Gallus gallus EPHA2 – Receptor protein-tyrosine kinase

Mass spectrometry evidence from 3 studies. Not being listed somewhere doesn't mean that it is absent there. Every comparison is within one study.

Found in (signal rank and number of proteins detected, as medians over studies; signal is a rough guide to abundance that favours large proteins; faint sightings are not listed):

- embryonic fibroblasts; rank 870 of 2300 (1 study)
- chondrogenic micromass culture; rank 2500 of 5900 (1 study)

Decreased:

- day 15 vs day 1 of chondrogenic culture, in chondrogenic micromass cultures from chicken embryonic limb bud chondroprogenitor cells: 2× (n=3)
- day 6 vs day 1 of chondrogenic culture, in chondrogenic micromass cultures from chicken embryonic limb bud chondroprogenitor cells: 1.7× (n=3)

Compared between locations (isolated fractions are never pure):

- migrasomes (trypsin) vs cell body, in Gallus gallus embryo cells: 1.5× lower (n=2)